LOC100806292 (RRM domain-containing protein), Glycine max

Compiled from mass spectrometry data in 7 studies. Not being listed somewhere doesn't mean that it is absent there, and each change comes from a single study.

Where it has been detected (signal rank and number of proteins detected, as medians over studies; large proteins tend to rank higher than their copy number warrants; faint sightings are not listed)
- alternative protein food [#320 of 4300 (1 study)]
- radicle [#510 of 3100 (1 study)]
- tofu [#340 of 1300 (1 study)]
- root [#700 of 5500 (1 study)]
- leaf [#730 of 4500 (2 studies, 560 to 900)]
- miso (microbial community with Glycine max) [#510 of 1200 (1 study)]
- seed [#910 of 3500 (1 study)]